## Polar metabolites and lipids in adult Drosophila melanogaster heads (HILIC, positive mode)

Heads from control adult fruit flies were pooled and homogenized, and their small molecules were profiled by hydrophilic-interaction liquid chromatography–mass spectrometry in positive ion mode. These flies were the genetic controls in a study of a fly Parkinson's disease model. A fly head contains the brain, compound eyes, cuticle and some fat body.

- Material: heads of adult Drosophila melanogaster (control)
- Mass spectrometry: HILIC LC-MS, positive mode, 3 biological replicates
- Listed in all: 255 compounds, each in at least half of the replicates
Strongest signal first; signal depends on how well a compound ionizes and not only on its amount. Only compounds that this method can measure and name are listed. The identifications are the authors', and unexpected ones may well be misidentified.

rank	name
1	Phosphocholine
2	GABA
3	beta-Alanine
4	TG 44:1
5	Phenylalanine
6	Leucine
7	Isoleucine
8	Xanthopterin
9	LPE 18:2
10	Valine
11	TG 46:2
12	LPE 18:1
13	N-Acetylgalactosamine
14	LPC 16:1
15	TG 44:2
16	LPE 16:1
17	LPC 18:2
18	Tryptophan
19	PC 34:1
20	LPC 18:1
21	PC 36:3
22	LPE 18:3
23	Choline
24	Spermidine
25	Proline
26	PC 32:2
27	Biopterin
28	Arginine
29	LPC 16:0
30	PC 36:4
31	PE 36:2
32	Carnitine
33	Tyrosine
34	PE 34:2
35	PE 32:1
36	PE 36:3
37	PE P-36:2 or PE O-36:3
38	PC 32:0
39	PE P-36:1 or PE O-36:2
40	PE 36:4
41	PE 34:1
42	PC 36:5
43	Taurine
44	Guanosine
45	LPC 18:3
46	Pantothenic acid
47	LPC 20:4
48	5-Methoxytryptophol
49	PC 30:1
50	CAR 2:0
51	LPC 14:0
52	Pterin
53	Adenosine
54	PC 34:4
55	Glutamine
56	PC 33:1
57	PC 35:2
58	Isoxanthopterin
59	Lysine
60	SDMA
61	Histamine
62	Hexose
63	LPC 20:5
64	LPE 18:0
65	Cer 18:1;O2/18:0
66	Uric acid
67	LPC 22:5
68	PC 30:0
69	Betaine
70	Cadaverine
71	1-Methyladenosine
72	Tetradecylamine
73	Urocanic acid
74	Deoxyguanosine
75	Glutamic acid
76	PC 33:0
77	1,7-Dimethyluric acid
78	PC 33:2
79	Cer 18:1;O2/16:0
80	Nicotinamide
81	PE O-38:3
82	LPC 18:0
83	Alanine
84	PC 31:1
85	PC 28:0
86	PC P-36:1 or PC O-36:2
87	PC 35:3
88	CAR 3:0
89	PE P-34:0 or PE O-34:1
90	Glycerophosphocholine
91	PE 34:0
92	Heme
93	Histidine
94	Methionine sulfoxide
95	1-Methylguanosine
96	1-Methylhistamine
97	CAR 18:1
98	LPE 14:0
99	Cer 18:1;O2/20:0
100	Nicotinic acid
101	Methylguanidine
102	CAR 16:0
103	N-Acetylarginine
104	Sphingosine 14:1;O2
105	PC 32:3
106	N1-Acetylspermidine
107	5'-Methylthioadenosine
108	PE P-34:1 or PE O-34:2
109	Dimethylarginine
110	Linoleoyl ethanolamide
111	Anandamide
112	PE P-34:2 or PE O-34:3
113	PE 30:0
114	Asparagine
115	PE 35:2
116	Oleoyl ethanolamide
117	LPE 17:0
118	PC P-34:1 or PC O-34:2
119	Cer 18:1;O2/18:2
120	Threonine
121	Cer 18:1;O2/16:1
122	GlcCer 18:1;O2/18:0
123	CAR 18:0
124	CAR 18:2
125	PC P-36:2 or PC O-36:3
126	Cytidine
127	PC 30:2
128	Kynurenic acid
129	3-Dehydroxycarnitine
130	CAR 20:0
131	PC P-34:0 or PC O-34:1
132	S-Methylcysteine S-oxide
133	CAR 14:0
134	Thiamine
135	Serine
136	DG 34:3
137	7-Methylguanine
138	13-cis-Retinoic acid
139	Aspartic acid
140	Glutathione
141	Biliverdin
142	Myristoleic acid
143	LPE 20:3
144	Cer 18:1;O2/19:0
145	PC P-34:2 or PC O-34:3
146	LPE 15:0
147	Cer 18:1;O2/20:1
148	PC P-32:0 or PC O-32:1
149	Methionine
150	PE 38:6
151	Proline betaine
152	Diethanolamine
153	Xanthine
154	Palmitoleoyl ethanolamide
155	Cer 18:1;O2/16:2
156	3-Methylhistidine
157	Cer 18:1;O2/17:0
158	Pyridoxal
159	LPE 20:2
160	Trigonelline
161	DG 36:4
162	Pipecolic acid
163	Cer 18:1;O2/14:0
164	LPC 22:4
165	N-Acetylhistamine
166	Cytosine
167	Tridecylamine
168	SPB 20:0;O2
169	S-Adenosylmethionine
170	Creatinine
171	Cer 18:1;O2/19:1
172	2-Oxindole-3-acetic acid
173	LPE 19:1
174	N6-Methyllysine
175	N-Acetylserotonin
176	PC P-36:3 or PC O-36:4
177	N-Acetylhistidine
178	N-Monomethylarginine
179	O-Ethylhomoserine
180	N6,N6,N6-Trimethyllysine
181	N-Acetylaspartic acid
182	N-Acetylglutamic acid
183	Cer 18:1;O2/18:1
184	PC P-36:5 or PC O-36:6
185	Ile-Pro
186	Cyclohexylamine
187	Pantothenol
188	4-Guanidinobutanoic acid
189	LPC 20:1
190	Ornithine
191	Glycine
192	DG 36:3
193	N1-Acetylspermine
194	Stearamide
195	Creatine
196	SPB 16:1;O2
197	Citrulline
198	Putrescine
199	Cer 18:1;O2/20:2
200	Tyramine
201	1-Methylguanine
202	5-Methylcytidine
203	Pro-Pro
204	Imidazoleacetic acid
205	GlcCer 18:1;O2/20:0
206	N,N-Dimethylhexadecylamine
207	2-Methylguanosine
208	2-Aminooctanoic acid
209	Agmatine
210	N6,N6-Dimethyllysine
211	N-Acetylcadaverine
212	Serotonin
213	N-Acetylputrescine
214	N6-Acetyllysine
215	Hordenine
216	5-Aminolevulinic acid
217	4-Acetamidobutanoic acid
218	Argininosuccinic acid
219	Pro-Ala
220	Ectoine
221	Leucyl-Glycine
222	Sphinganine
223	Sucrose
224	Palmitoylethanolamide
225	Cer 18:1;O2/12:0
226	Ile-Glu
227	N2,N2-Dimethylguanosine
228	CAR 4:0
229	5-Methylcytosine
230	PC O-32:0
231	Histidinol
232	Phytosphingosine
233	N-Myristoylglycine
234	Tyr-Lys
235	N-Acetylleucine
236	Imidazolepropionic acid
237	Prolylglycine
238	SPB 22:1;O2
239	N-Acetylalanine
240	N-Acetylglutamine
241	Glu-Lys
242	Hydroxyproline
243	p-Methylhippuric acid
244	Xanthosine
245	Deoxyadenosine
246	Cystine
247	Sphingosine 20:1;O2
248	beta-Leucine
249	Pyroglutamic acid
250	PC O-13:1
251	Tyr-Tyr
252	3-Methylxanthine
253	N-Acetylornithine
254	Melatonin
255	Ala-Ala

Phosphocholine, GABA and beta-alanine lead the list. Beta-alanine is used in cuticle sclerotization and is also part of the eye's histamine recycling in insects. Pteridines such as xanthopterin, biopterin and isoxanthopterin rank high, which fits the eye pigments carried by whole heads.